# TG 16:0_18:0_16:1

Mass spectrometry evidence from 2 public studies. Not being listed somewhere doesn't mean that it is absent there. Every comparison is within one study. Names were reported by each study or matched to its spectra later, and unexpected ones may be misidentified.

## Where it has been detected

- HEK293 cells (Homo sapiens) [1 study]
- brown adipose tissue (Mus musculus) [1 study]
- skeletal muscle (Mus musculus) [1 study]
- lung (Mus musculus) [1 study]
- lung (Mus musculus with Mycobacterium tuberculosis) [1 study]